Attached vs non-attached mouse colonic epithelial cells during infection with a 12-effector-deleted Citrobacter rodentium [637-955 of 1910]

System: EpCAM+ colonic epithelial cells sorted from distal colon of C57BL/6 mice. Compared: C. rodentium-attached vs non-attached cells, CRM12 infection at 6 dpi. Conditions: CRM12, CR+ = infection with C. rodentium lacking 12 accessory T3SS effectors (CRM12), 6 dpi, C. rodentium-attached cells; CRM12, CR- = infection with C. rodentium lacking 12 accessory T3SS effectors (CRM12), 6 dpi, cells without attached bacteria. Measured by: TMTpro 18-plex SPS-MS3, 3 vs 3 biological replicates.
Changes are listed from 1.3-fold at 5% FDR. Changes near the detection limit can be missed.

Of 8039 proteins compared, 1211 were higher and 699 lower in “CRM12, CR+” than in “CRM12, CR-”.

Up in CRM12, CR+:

| Gene name | Accession | Description | Matched species | Fold change |
| --- | --- | --- | --- | --- |
| ROD_27911 | D2THV1 | Putative periplasmic solute-binding protein of ABC transporter | Citrobacter rodentium | 4-fold |
| cydA | D2TPD4 | Cytochrome d ubiquinol oxidase subunit 1 | Citrobacter rodentium | 4-fold |
| purL | D2TU11 | Phosphoribosylformylglycinamidine synthase | Citrobacter rodentium | 4-fold |
| rfaS | D2TIX4 | Lipopolysaccharide core biosynthesis protein RfaS | Citrobacter rodentium | 4-fold |
| ilvN | D2THZ8 | acetolactate synthase | Citrobacter rodentium | 4-fold |
| fepA | D2TMM4 | Ferrienterobactin TonB-dependent receptor (Enterobactin outer-membrane receptor) | Citrobacter rodentium | 4-fold |
| dps | D2TQC5 | DNA protection during starvation protein | Citrobacter rodentium | 4-fold |
| slyB | D2THJ5 | Outer membrane lipoprotein | Citrobacter rodentium | 4-fold |
| ROD_24561 | D2TTE0 | Ancillary SecYEG translocon subunit | Citrobacter rodentium | 4-fold |
| icd | D2TUD6 | Isocitrate dehydrogenase | Citrobacter rodentium | 4-fold |
| rplQ | D2TN93 | 50S ribosomal protein L17 | Citrobacter rodentium | 4-fold |
| sdhB | D2TPC9 | Succinate dehydrogenase iron-sulfur subunit | Citrobacter rodentium | 4-fold |
| cysK | D2TSF2 | Cysteine synthase | Citrobacter rodentium | 4-fold |
| engA | D2TTD8 | GTPase Der | Citrobacter rodentium | 4-fold |
| rpsJ | D2TMI2 | 30S ribosomal protein S10 | Citrobacter rodentium | 4-fold |
| rplT | D2TGU0 | 50S ribosomal protein L20 | Citrobacter rodentium | 4-fold |
| ROD_p2261 | D2TVC8 | Putative exported protein | Citrobacter rodentium | 4-fold |
| pflB | D2TS40 | Formate acetyltransferase | Citrobacter rodentium | 4-fold |
| htrA | D2TI49 | Periplasmic serine endoprotease DegP-like | Citrobacter rodentium | 4-fold |
| rplE | D2TMJ5 | 50S ribosomal protein L5 | Citrobacter rodentium | 4-fold |
| ftsZ | D2TGN2 | Cell division protein FtsZ | Citrobacter rodentium | 4-fold |
| rplJ | D2TTH3 | 50S ribosomal protein L10 | Citrobacter rodentium | 4-fold |
| fabI | D2TKC6 | Enoyl-[acyl-carrier-protein] reductase | Citrobacter rodentium | 4-fold |
| crr | D2TSF5 | Glucose-specific PTS system EIIA component | Citrobacter rodentium | 4-fold |
| ROD_46191 | D2TP81 | Lipopolysaccharide export system ATP-binding protein LptB | Citrobacter rodentium | 4-fold |
| hslT | D2THX5 | Small heat shock protein IbpA | Citrobacter rodentium | 4-fold |
| serA | D2TS03 | D-3-phosphoglycerate dehydrogenase | Citrobacter rodentium | 3.9-fold |
| mreB | D2TND1 | Cell shape-determining protein MreB | Citrobacter rodentium | 3.9-fold |
| tyrS | D2THJ9 | Tyrosine--tRNA ligase | Citrobacter rodentium | 3.9-fold |
| nrdD | D2TNX0 | Anaerobic ribonucleoside-triphosphate reductase | Citrobacter rodentium | 3.9-fold |
| proP | D2TQR0 | Proline/betaine transporter | Citrobacter rodentium | 3.9-fold |
| ROD_46291 | D2TP91 | Putative anti-sigma factor antagonist | Citrobacter rodentium | 3.9-fold |
| espG | D2TKD5 | T3SS effector protein EspG | Citrobacter rodentium | 3.9-fold |
| srmB | D2TU34 | ATP-dependent RNA helicase SrmB | Citrobacter rodentium | 3.9-fold |
| guaA | D2TTD2 | GMP synthase [glutamine-hydrolyzing] | Citrobacter rodentium | 3.9-fold |
| thrC | D2TGI0 | Threonine synthase | Citrobacter rodentium | 3.9-fold |
| rpsF | D2TN32 | 30S ribosomal protein S6 | Citrobacter rodentium | 3.9-fold |
| rplC | D2TMI3 | 50S ribosomal protein L3 | Citrobacter rodentium | 3.9-fold |
| rpsE | D2TN84 | 30S ribosomal protein S5 | Citrobacter rodentium | 3.9-fold |
| ackA | D2TH35 | Acetate kinase | Citrobacter rodentium | 3.9-fold |
| grpE | D2TUN7 | Protein GrpE | Citrobacter rodentium | 3.9-fold |
| ROD_09521 | D2TRE2 | Thioredoxin reductase | Citrobacter rodentium | 3.9-fold |
| gltA | D2TPC5 | Citrate synthase | Citrobacter rodentium | 3.9-fold |
| ilvE | D2TH76 | Branched-chain-amino-acid aminotransferase | Citrobacter rodentium | 3.9-fold |
| lpdA | D2THC7 | Dihydrolipoyl dehydrogenase | Citrobacter rodentium | 3.9-fold |
| prlC | D2TKN6 | oligopeptidase A | Citrobacter rodentium | 3.9-fold |
| radA | D2TRZ8 | DNA repair protein RadA | Citrobacter rodentium | 3.9-fold |
| yddV | D2TII3 | Diguanylate cyclase DosC | Citrobacter rodentium | 3.9-fold |
| hfq | D2TN09 | RNA-binding protein Hfq | Citrobacter rodentium | 3.9-fold |
| argH | D2TTJ0 | Argininosuccinate lyase | Citrobacter rodentium | 3.9-fold |
| groS | D2TMA2 | Co-chaperonin GroES | Citrobacter rodentium | 3.9-fold |
| cysI | D2TKK1 | Sulfite reductase | Citrobacter rodentium | 3.9-fold |
| pta | D2TH36 | Phosphate acetyltransferase | Citrobacter rodentium | 3.9-fold |
| regA | D2TIS0 | Transcriptional regulator of virulence RegA | Citrobacter rodentium | 3.9-fold |
| mtn | D2TI47 | 5'-methylthioadenosine/S-adenosylhomocysteine nucleosidase | Citrobacter rodentium | 3.9-fold |
| ROD_41711 | D2TIV7 | YicC family protein | Citrobacter rodentium | 3.9-fold |
| srlQ | D2TLF0 | Arabinose 5-phosphate isomerase | Citrobacter rodentium | 3.9-fold |
| nusG | D2TTH6 | Transcription termination/antitermination protein NusG | Citrobacter rodentium | 3.9-fold |
| escC | D2TKG2 | Type 3 secretion system secretin | Citrobacter rodentium | 3.9-fold |
| katE | D2TGS4 | Catalase | Citrobacter rodentium | 3.9-fold |
| pykA | D2TMU2 | Pyruvate kinase | Citrobacter rodentium | 3.9-fold |
| rpiA | D2TS02 | Ribose-5-phosphate isomerase A | Citrobacter rodentium | 3.9-fold |
| plsY | D2TRQ4 | Glycerol-3-phosphate acyltransferase | Citrobacter rodentium | 3.9-fold |
| lon | D2TLR5 | Lon protease | Citrobacter rodentium | 3.9-fold |
| cesF | D2TKF0 | T3SS chaperone CesF | Citrobacter rodentium | 3.9-fold |
| trpA | D2TL53 | Tryptophan synthase alpha chain | Citrobacter rodentium | 3.9-fold |
| adcA | D2TIR8 | Putative adhesin autotransporter | Citrobacter rodentium | 3.9-fold |
| livG | D2TLI7 | High-affinity branched-chain amino acid ABC transporter, ATP-binding protein | Citrobacter rodentium | 3.9-fold |
| rpsI | D2TP55 | 30S ribosomal protein S9 | Citrobacter rodentium | 3.9-fold |
| nrdA | D2TSD5 | Ribonucleoside-diphosphate reductase | Citrobacter rodentium | 3.9-fold |
| pmbA | D2TN70 | Putative modulator of DNA gyrase | Citrobacter rodentium | 3.9-fold |
| cysP | D2TT73 | Thiosulphate ABC transporter, substrate-binding protein | Citrobacter rodentium | 3.9-fold |
| ROD_35661 | D2TRL8 | Possible exported protein | Citrobacter rodentium | 3.9-fold |
| ROD_14501 | D2THL9 | Putative exported protein | Citrobacter rodentium | 3.9-fold |
| manZ | D2TM35 | Mannose-specific PTS system EIID component | Citrobacter rodentium | 3.9-fold |
| pspA | D2TKB9 | Phage shock protein A | Citrobacter rodentium | 3.9-fold |
| ROD_50251 | D2TSX6 | Probable Fe(2+)-trafficking protein | Citrobacter rodentium | 3.9-fold |
| rplM | D2TP54 | 50S ribosomal protein L13 | Citrobacter rodentium | 3.8-fold |
| thrS | D2TGT7 | Threonine--tRNA ligase | Citrobacter rodentium | 3.8-fold |
| pgk | D2TTN4 | Phosphoglycerate kinase | Citrobacter rodentium | 3.8-fold |
| pepB | D2TTE9 | Peptidase B | Citrobacter rodentium | 3.8-fold |
| sodA | D2TU81 | Superoxide dismutase | Citrobacter rodentium | 3.8-fold |
| asnB | D2TNI0 | Asparagine synthetase B [glutamine-hydrolyzing] | Citrobacter rodentium | 3.8-fold |
| pyrB | D2TNX7 | Aspartate carbamoyltransferase | Citrobacter rodentium | 3.8-fold |
| rfaD | D2TIY4 | ADP-L-glycero-D-manno-heptose-6-epimerase | Citrobacter rodentium | 3.8-fold |
| lifA3 | D2TQZ6 | LifA-like protein | Citrobacter rodentium | 3.8-fold |
| mdh | D2TNF1 | Malate dehydrogenase | Citrobacter rodentium | 3.8-fold |
| aspS | D2TMV5 | Aspartate--tRNA ligase | Citrobacter rodentium | 3.8-fold |
| ROD_46251 | D2TP87 | Putative organic solvent tolerance ABC-transporter, ATP-binding component | Citrobacter rodentium | 3.8-fold |
| mdoG | D2TT55 | Glucans biosynthesis protein G | Citrobacter rodentium | 3.8-fold |
| glnA | D2TUX1 | Glutamine synthetase | Citrobacter rodentium | 3.8-fold |
| ROD_09341 | D2TRC1 | Putative prophage lipoprotein | Citrobacter rodentium | 3.8-fold |
| entA | D2TMN5 | 2,3-dihydro-2,3-dihydroxybenzoate dehydrogenase | Citrobacter rodentium | 3.8-fold |
| lrhA | D2TH28 | NADH dehydrogenase operon transcriptional regulator | Citrobacter rodentium | 3.8-fold |
| ROD_31431 | D2TM58 | Peptidoglycan-binding protein LysM | Citrobacter rodentium | 3.8-fold |
| tkrA | D2TJV3 | Glyoxylate/hydroxypyruvate reductase B | Citrobacter rodentium | 3.8-fold |
| ompC | D2TSC9 | Outer membrane protein C | Citrobacter rodentium | 3.8-fold |
| gpmA | D2TPF5 | 2,3-bisphosphoglycerate-dependent phosphoglycerate mutase | Citrobacter rodentium | 3.8-fold |
| surA | D2TGF8 | Chaperone SurA | Citrobacter rodentium | 3.8-fold |
| hupA | D2TTF8 | DNA-binding protein HU-alpha | Citrobacter rodentium | 3.8-fold |
| rnb | D2TKC8 | Exoribonuclease 2 | Citrobacter rodentium | 3.8-fold |
| tufA | D2TMG1 | Elongation factor Tu | Citrobacter rodentium | 3.8-fold |
| ROD_35701 | D2TRM2 | Putative monooxygenase | Citrobacter rodentium | 3.8-fold |
| osmE | D2TGR7 | Osmotically inducible lipoprotein E | Citrobacter rodentium | 3.8-fold |
| purH | D2TTF2 | Bifunctional purine biosynthesis protein PurH | Citrobacter rodentium | 3.8-fold |
| metL | D2TTK7 | Bifunctional aspartokinase/homoserine dehydrogenase | Citrobacter rodentium | 3.8-fold |
| typA | D2TUX0 | 50S ribosomal subunit assembly factor BipA | Citrobacter rodentium | 3.8-fold |
| rpsO | D2TQ09 | 30S ribosomal protein S15 | Citrobacter rodentium | 3.8-fold |
| hisJ | D2TH54 | Histidine ABC transporter, substrate-binding periplasmic protein | Citrobacter rodentium | 3.8-fold |
| luxS | D2TLG6 | S-ribosylhomocysteine lyase | Citrobacter rodentium | 3.8-fold |
| ROD_13631 | D2TGW3 | Putative FAD-binding oxidase | Citrobacter rodentium | 3.8-fold |
| fdoH | D2TUA3 | Formate dehydrogenase iron-sulfur subunit | Citrobacter rodentium | 3.8-fold |
| ppx | D2TTC9 | Exopolyphosphatase | Citrobacter rodentium | 3.8-fold |
| leuA | D2TGD2 | 2-isopropylmalate synthase | Citrobacter rodentium | 3.7-fold |
| hemY | D2TV28 | Porphyrin biosynthetic protein | Citrobacter rodentium | 3.7-fold |
| rplB | D2TMI6 | 50S ribosomal protein L2 | Citrobacter rodentium | 3.7-fold |
| clpB | D2TU45 | Chaperone protein ClpB | Citrobacter rodentium | 3.7-fold |
| eno | D2TKJ4 | Enolase | Citrobacter rodentium | 3.7-fold |
| serS | D2TS25 | Serine--tRNA ligase | Citrobacter rodentium | 3.7-fold |
| kdsB | D2TS54 | 3-deoxy-manno-octulosonate cytidylyltransferase | Citrobacter rodentium | 3.7-fold |
| ROD_05091 | D2TLT1 | Putative exported protein | Citrobacter rodentium | 3.7-fold |
| frr | D2TI59 | Ribosome-recycling factor | Citrobacter rodentium | 3.7-fold |
| Atp1b2 | P14231 | Sodium/potassium-transporting ATPase subunit beta-2 | Mus musculus | 3.7-fold |
| metG | D2TQQ2 | Methionine--tRNA ligase | Citrobacter rodentium | 3.7-fold |
| recA | D2TLF9 | Protein RecA | Citrobacter rodentium | 3.7-fold |
| purT | D2TMT7 | Formate-dependent phosphoribosylglycinamide formyltransferase | Citrobacter rodentium | 3.7-fold |
| infC | D2TGT8 | Translation initiation factor IF-3 | Citrobacter rodentium | 3.7-fold |
| fusA | D2TMG0 | Elongation factor G | Citrobacter rodentium | 3.7-fold |
| ROD_04511 | D2TKY9 | Alkyl hydroperoxide reductase C | Citrobacter rodentium | 3.7-fold |
| slyD | D2TMF1 | Peptidyl-prolyl cis-trans isomerase | Citrobacter rodentium | 3.7-fold |
| fbaA | D2TTN5 | Fructose-bisphosphate aldolase | Citrobacter rodentium | 3.7-fold |
| rpsD | D2TN91 | 30S ribosomal protein S4 | Citrobacter rodentium | 3.7-fold |
| ppiA | D2TMC7 | Peptidyl-prolyl cis-trans isomerase | Citrobacter rodentium | 3.7-fold |
| ROD_23041 | D2TRK5 | GTP-binding protein | Citrobacter rodentium | 3.7-fold |
| pepA | D2TNY7 | Probable cytosol aminopeptidase | Citrobacter rodentium | 3.7-fold |
| lipA | D2TNF2 | Lipoyl synthase | Citrobacter rodentium | 3.7-fold |
| mukB | D2TS60 | Chromosome partition protein MukB | Citrobacter rodentium | 3.7-fold |
| rluB | D2TL45 | Pseudouridine synthase | Citrobacter rodentium | 3.7-fold |
| pgi | D2TSN9 | Glucose-6-phosphate isomerase | Citrobacter rodentium | 3.7-fold |
| ROD_45901 | D2TP52 | Putative membrane protein | Citrobacter rodentium | 3.7-fold |
| rplY | D2TS98 | 50S ribosomal protein L25 | Citrobacter rodentium | 3.7-fold |
| skp | D2TI65 | Chaperone protein Skp | Citrobacter rodentium | 3.7-fold |
| dapD | D2TI53 | 2,3,4,5-tetrahydropyridine-2,6-dicarboxylate N-succinyltransferase | Citrobacter rodentium | 3.7-fold |
| proX | D2TLH1 | Glycine betaine/L-proline ABC transporter,substrate-binding protein | Citrobacter rodentium | 3.7-fold |
| rpmD | D2TN85 | 50S ribosomal protein L30 | Citrobacter rodentium | 3.7-fold |
| rplA | D2TTH4 | 50S ribosomal protein L1 | Citrobacter rodentium | 3.7-fold |
| nadC | D2TGP4 | nicotinate-nucleotide diphosphorylase (carboxylating) | Citrobacter rodentium | 3.6-fold |
| cspC | D2TM40 | Cold shock-like protein CspC | Citrobacter rodentium | 3.6-fold |
| acnB | D2THD0 | Aconitate hydratase B | Citrobacter rodentium | 3.6-fold |
| purB | D2TUD1 | Adenylosuccinate lyase | Citrobacter rodentium | 3.6-fold |
| relA | D2TKJ1 | GTP pyrophosphokinase | Citrobacter rodentium | 3.6-fold |
| ompR | D2TLN4 | Two-component response regulator | Citrobacter rodentium | 3.6-fold |
| rlmB | D2TN17 | 23S rRNA (guanosine-2'-O-)-methyltransferase RlmB | Citrobacter rodentium | 3.6-fold |
| pyrG | D2TKJ3 | CTP synthase | Citrobacter rodentium | 3.6-fold |
| cesT | D2TKE7 | T3SS chaperone CesT | Citrobacter rodentium | 3.6-fold |
| Tagln | P37804 | Transgelin | Mus musculus | 3.6-fold |
| ROD_19051 | D2TMV3 | Probable transcriptional regulatory protein ROD_19051 | Citrobacter rodentium | 3.6-fold |
| acrB | D2TLT8 | Efflux pump membrane transporter | Citrobacter rodentium | 3.6-fold |
| ROD_42551 | D2TJV5 | Putative outer membrane protein | Citrobacter rodentium | 3.6-fold |
| accD | D2THP0 | Acetyl-coenzyme A carboxylase carboxyl transferase subunit beta | Citrobacter rodentium | 3.6-fold |

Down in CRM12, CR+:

| Gene | Accession | Name | Fold change |
| --- | --- | --- | --- |
| Amdhd2 | Q8JZV7 | N-acetylglucosamine-6-phosphate deacetylase | 1.5-fold |
| Slx9 | P58468 | Ribosome biogenesis protein SLX9 homolog | 1.5-fold |
| Imp4 | Q8VHZ7 | U3 small nucleolar ribonucleoprotein protein IMP4 | 1.5-fold |
| Ciao2a | Q9DCL2 | Cytosolic iron-sulfur assembly component 2A | 1.5-fold |
| Hprt1 | P00493 | Hypoxanthine-guanine phosphoribosyltransferase | 1.5-fold |
| Cd14 | P10810 | Monocyte differentiation antigen CD14 | 1.5-fold |
| Czib | Q8BHG2 | CXXC motif containing zinc binding protein | 1.5-fold |
| Galk2 | Q68FH4 | N-acetylgalactosamine kinase | 1.5-fold |
| Glod5 | Q9D8I3 | Glyoxalase domain-containing protein 5 | 1.5-fold |
| Lsm2 | O35900 | U6 snRNA-associated Sm-like protein LSm2 | 1.5-fold |
| Jpt1 | P97825 | Jupiter microtubule associated homolog 1 | 1.5-fold |
| Dhx33 | Q80VY9 | ATP-dependent RNA helicase DHX33 | 1.5-fold |
| Aacs | Q9D2R0 | Acetoacetyl-CoA synthetase | 1.5-fold |
| Coro1b | Q9WUM3 | Coronin-1B | 1.5-fold |
| Aco1 | P28271 | Cytoplasmic aconitate hydratase | 1.5-fold |
| Ewsr1 | Q61545 | RNA-binding protein EWS | 1.5-fold |
| Nol8 | Q3UHX0 | Nucleolar protein 8 | 1.5-fold |
| Cmpk1 | Q9DBP5 | UMP-CMP kinase | 1.5-fold |
| Rrp1 | P56183 | Ribosomal RNA processing protein 1 homolog A | 1.5-fold |
| Hs1bp3 | Q3TC93 | HCLS1-binding protein 3 | 1.5-fold |
| Pdss1 | Q33DR2 | All trans-polyprenyl-diphosphate synthase PDSS1 | 1.5-fold |
| Eral1 | Q9CZU4 | GTPase Era, mitochondrial | 1.5-fold |
| Txnl1 | Q8CDN6 | Thioredoxin-like protein 1 | 1.5-fold |
| Dera | Q91YP3 | Deoxyribose-phosphate aldolase | 1.5-fold |
| Usp36 | B1AQJ2 | Ubiquitin carboxyl-terminal hydrolase 36 | 1.5-fold |
| Utp6 | Q8VCY6 | U3 small nucleolar RNA-associated protein 6 homolog | 1.5-fold |
| Dcaf13 | Q6PAC3 | DDB1- and CUL4-associated factor 13 | 1.5-fold |
| Ppp1r8 | Q8R3G1 | Nuclear inhibitor of protein phosphatase 1 | 1.5-fold |
| Gca | Q8VC88 | Grancalcin | 1.5-fold |
| Nxt1 | Q9QZV9 | NTF2-related export protein 1 | 1.5-fold |
| Nle1 | Q8VEJ4 | Notchless protein homolog 1 | 1.5-fold |
| Rrp15 | Q9CYX7 | RRP15-like protein | 1.5-fold |
| Edc3 | Q8K2D3 | Enhancer of mRNA-decapping protein 3 | 1.5-fold |
| Imp3 | Q921Y2 | U3 small nucleolar ribonucleoprotein protein IMP3 | 1.5-fold |
| Ddx56 | Q9D0R4 | Probable ATP-dependent RNA helicase DDX56 | 1.5-fold |
| Wdr46 | Q9Z0H1 | WD repeat-containing protein 46 | 1.5-fold |
| Galm | Q8K157 | Galactose mutarotase | 1.5-fold |
| Grwd1 | Q810D6 | Glutamate-rich WD repeat-containing protein 1 | 1.5-fold |
| Wdr1 | O88342 | WD repeat-containing protein 1 | 1.5-fold |
| Serpinb6 | Q60854 | Serpin B6 | 1.5-fold |
| Ddx24 | Q9ESV0 | ATP-dependent RNA helicase DDX24 | 1.5-fold |
| Ppp5c | Q60676 | Serine/threonine-protein phosphatase 5 | 1.5-fold |
| Tbcb | Q9D1E6 | Tubulin-folding cofactor B | 1.5-fold |
| Epha2 | Q03145 | Ephrin type-A receptor 2 | 1.5-fold |
| Slc16a10 | Q3U9N9 | Monocarboxylate transporter 10 | 1.5-fold |
| Ppp2r5b | Q6PD28 | Serine/threonine-protein phosphatase 2A 56 kDa regulatory subunit beta isoform | 1.5-fold |
| Akr1a1 | Q9JII6 | Aldo-keto reductase family 1 member A1 | 1.5-fold |
| Acp3 | Q8CE08 | Prostatic acid phosphatase | 1.5-fold |
| Ppan | Q91YU8 | Suppressor of SWI4 1 homolog | 1.5-fold |
| Bag5 | Q8CI32 | BAG family molecular chaperone regulator 5 | 1.5-fold |
| Smndc1 | Q8BGT7 | Survival of motor neuron-related-splicing factor 30 | 1.5-fold |
| Fmr1 | P35922 | Fragile X messenger ribonucleoprotein 1 | 1.5-fold |
| Stat1 | P42225 | Signal transducer and activator of transcription 1 | 1.5-fold |
| Dohh | Q99LN9 | Deoxyhypusine hydroxylase | 1.5-fold |
| Ubap2 | Q91VX2 | Ubiquitin-associated protein 2 | 1.5-fold |
| Pdcd6ip | Q9WU78 | Programmed cell death 6-interacting protein | 1.5-fold |
| Atad2 | Q8CDM1 | ATPase family AAA domain-containing protein 2 | 1.5-fold |
| P10404 | P10404 | MLV-related proviral Env polyprotein | 1.5-fold |
| Ywhaz | P63101 | 14-3-3 protein zeta/delta | 1.5-fold |
| Yars1 | Q91WQ3 | Tyrosine--tRNA ligase, cytoplasmic | 1.5-fold |
| Vta1 | Q9CR26 | Vacuolar protein sorting-associated protein VTA1 homolog | 1.5-fold |
| Malt1 | Q2TBA3 | Mucosa-associated lymphoid tissue lymphoma translocation protein 1 homolog | 1.5-fold |
| Prim1 | P20664 | DNA primase small subunit | 1.5-fold |
| Ppp1r14d | Q7TT52 | Protein phosphatase 1 regulatory subunit 14D | 1.5-fold |
| Ywhaq | P68254 | 14-3-3 protein theta | 1.5-fold |
| Jpt2 | Q6PGH2 | Jupiter microtubule associated homolog 2 | 1.5-fold |
| Aldoc | P05063 | Fructose-bisphosphate aldolase C | 1.5-fold |
| Lgals3 | P16110 | Galectin-3 | 1.5-fold |
| Eif4a1 | P60843 | Eukaryotic initiation factor 4A-I | 1.5-fold |
| Utp15 | Q8C7V3 | U3 small nucleolar RNA-associated protein 15 homolog | 1.5-fold |
| Ca12 | Q8CI85 | Carbonic anhydrase 12 | 1.5-fold |
| Ubqln1 | Q8R317 | Ubiquilin-1 | 1.5-fold |
| Wdr77 | Q99J09 | Methylosome protein WDR77 | 1.5-fold |
| Acat2 | Q8CAY6 | Acetyl-CoA acetyltransferase, cytosolic | 1.5-fold |
| Tspyl1 | O88852 | Testis-specific Y-encoded-like protein 1 | 1.5-fold |
| Kntc1 | Q8C3Y4 | Kinetochore-associated protein 1 | 1.5-fold |
| Mrm3 | Q5ND52 | rRNA methyltransferase 3, mitochondrial | 1.5-fold |
| Slc7a1 | Q09143 | High affinity cationic amino acid transporter 1 | 1.5-fold |
| Csad | Q9DBE0 | Cysteine sulfinic acid decarboxylase | 1.5-fold |
| Pnp | P23492 | Purine nucleoside phosphorylase | 1.5-fold |
| Prep | Q9QUR6 | Prolyl endopeptidase | 1.5-fold |
| Psme1 | P97371 | Proteasome activator complex subunit 1 | 1.5-fold |
| Chmp2a | Q9DB34 | Charged multivesicular body protein 2a | 1.5-fold |
| Abt1 | Q9QYL7 | Activator of basal transcription 1 | 1.5-fold |
| Ywhag | P61982 | 14-3-3 protein gamma | 1.5-fold |
| Nsun5 | Q8K4F6 | 28S rRNA (cytosine-C(5))-methyltransferase | 1.5-fold |
| Arpin | Q9D0A3 | Arpin | 1.5-fold |
| Snapin | Q9Z266 | SNARE-associated protein Snapin | 1.5-fold |
| Uqcc5 | Q8C1Q6 | Ubiquinol-cytochrome c reductase complex assembly factor 5 | 1.5-fold |
| Gstt3 | Q99L20 | Glutathione S-transferase theta-3 | 1.5-fold |
| Cad | B2RQC6 | Multifunctional protein CAD | 1.5-fold |
| Cyba | Q61462 | Cytochrome b-245 light chain | 1.5-fold |
| Hnrnpa1 | P49312 | Heterogeneous nuclear ribonucleoprotein A1 | 1.5-fold |
| Vbp1 | P61759 | Prefoldin subunit 3 | 1.5-fold |
| Rexo4 | Q6PAQ4 | RNA exonuclease 4 | 1.5-fold |
| Gsdmc3 | Q8CB12 | Gasdermin-C3 | 1.5-fold |
| Wdr43 | Q6ZQL4 | WD repeat-containing protein 43 | 1.5-fold |
| Pex19 | Q8VCI5 | Peroxisomal biogenesis factor 19 | 1.4-fold |
| P33monox | Q9DBN4 | Putative monooxygenase p33MONOX | 1.4-fold |
| Wdr55 | Q9CX97 | WD repeat-containing protein 55 | 1.4-fold |
| Cbr3 | Q8K354 | Carbonyl reductase [NADPH] 3 | 1.4-fold |
| Denr | Q9CQJ6 | Density-regulated protein | 1.4-fold |
| Wdr12 | Q9JJA4 | Ribosome biogenesis protein WDR12 | 1.4-fold |
| Apeh | Q8R146 | Acylamino-acid-releasing enzyme | 1.4-fold |
| Eif6 | O55135 | Eukaryotic translation initiation factor 6 | 1.4-fold |
| Dnajc15 | Q78YY6 | DnaJ homolog subfamily C member 15 | 1.4-fold |
| Sfn | O70456 | 14-3-3 protein sigma | 1.4-fold |
| Exosc6 | Q8BTW3 | Exosome complex component MTR3 | 1.4-fold |
| Ccdc124 | Q9D8X2 | Coiled-coil domain-containing protein 124 | 1.4-fold |
| Nol11 | Q8BJW5 | Nucleolar protein 11 | 1.4-fold |
| Pcbd1 | P61458 | Pterin-4-alpha-carbinolamine dehydratase | 1.4-fold |
| Knop1 | Q9Z2Q2 | Lysine-rich nucleolar protein 1 | 1.4-fold |
| Adgrg1 | Q8K209 | Adhesion G-protein coupled receptor G1 | 1.4-fold |
| Tsr1 | Q5SWD9 | Pre-rRNA-processing protein TSR1 homolog | 1.4-fold |
| Gpatch4 | Q3TFK5 | G patch domain-containing protein 4 | 1.4-fold |
| Gsta4 | P24472 | Glutathione S-transferase A4 | 1.4-fold |
| Pno1 | Q9CPS7 | RNA-binding protein PNO1 | 1.4-fold |
| Cotl1 | Q9CQI6 | Coactosin-like protein | 1.4-fold |
| Tagln2 | Q9WVA4 | Transgelin-2 | 1.4-fold |
| Nat10 | Q8K224 | RNA cytidine acetyltransferase | 1.4-fold |
| Plod3 | Q9R0E1 | Multifunctional procollagen lysine hydroxylase and glycosyltransferase LH3 | 1.4-fold |
| Mphosph6 | Q9D1Q1 | M-phase phosphoprotein 6 | 1.4-fold |
| Eef1b | O70251 | Elongation factor 1-beta | 1.4-fold |
| Sugt1 | Q9CX34 | Protein SGT1 homolog | 1.4-fold |
| Pklr | P53657 | Pyruvate kinase PKLR | 1.4-fold |
| Phpt1 | Q9DAK9 | 14 kDa phosphohistidine phosphatase | 1.4-fold |
| Ephb4 | P54761 | Ephrin type-B receptor 4 | 1.4-fold |
| Akap7 | Q7TN79 | A-kinase anchor protein 7 isoform gamma | 1.4-fold |
| Tkt | P40142 | Transketolase | 1.4-fold |
| Glrx | Q9QUH0 | Glutaredoxin-1 | 1.4-fold |
| Gtpbp4 | Q99ME9 | GTP-binding protein 4 | 1.4-fold |
| Wdhd1 | P59328 | WD repeat and HMG-box DNA-binding protein 1 | 1.4-fold |
| Tlr2 | Q9QUN7 | Toll-like receptor 2 | 1.4-fold |
| Ranbp3 | Q9CT10 | Ran-binding protein 3 | 1.4-fold |
| Rrp9 | Q91WM3 | U3 small nucleolar RNA-interacting protein 2 | 1.4-fold |
| Wasl | Q91YD9 | Actin nucleation-promoting factor WASL | 1.4-fold |
| Tnip1 | Q9WUU8 | TNFAIP3-interacting protein 1 | 1.4-fold |
| Ctsb | P10605 | Cathepsin B | 1.4-fold |
| Gipc1 | Q9Z0G0 | PDZ domain-containing protein GIPC1 | 1.4-fold |
| Psmd9 | Q9CR00 | 26S proteasome non-ATPase regulatory subunit 9 | 1.4-fold |
| Ptk7 | Q8BKG3 | Inactive tyrosine-protein kinase 7 | 1.4-fold |
| Ralgapa2 | A3KGS3 | Ral GTPase-activating protein subunit alpha-2 | 1.4-fold |
| Commd1 | Q8K4M5 | COMM domain-containing protein 1 | 1.4-fold |
| Dnajc7 | Q9QYI3 | DnaJ homolog subfamily C member 7 | 1.4-fold |
| Utp11 | Q9CZJ1 | Probable U3 small nucleolar RNA-associated protein 11 | 1.4-fold |
| Ankrd54 | Q91WK7 | Ankyrin repeat domain-containing protein 54 | 1.4-fold |
| Tardbp | Q921F2 | TAR DNA-binding protein 43 | 1.4-fold |
| Nvl | Q9DBY8 | Nuclear valosin-containing protein-like | 1.4-fold |
| Urod | P70697 | Uroporphyrinogen decarboxylase | 1.4-fold |
| Sord | Q64442 | Sorbitol dehydrogenase | 1.4-fold |
| Rdx | P26043 | Radixin | 1.4-fold |
| Akr1e2 | Q9DCT1 | 1,5-anhydro-D-fructose reductase | 1.4-fold |
| Traf2 | P39429 | TNF receptor-associated factor 2 | 1.4-fold |
| Wdr44 | Q6NVE8 | WD repeat-containing protein 44 | 1.4-fold |
| Keap1 | Q9Z2X8 | Kelch-like ECH-associated protein 1 | 1.4-fold |
| Vps4a | Q8VEJ9 | Vacuolar protein sorting-associated protein 4A | 1.4-fold |
| Exosc5 | Q9CRA8 | Exosome complex component RRP46 | 1.4-fold |
| Prps1 | Q9D7G0 | Ribose-phosphate pyrophosphokinase 1 | 1.4-fold |
| Tmem242 | Q8VCR3 | Transmembrane protein 242 | 1.4-fold |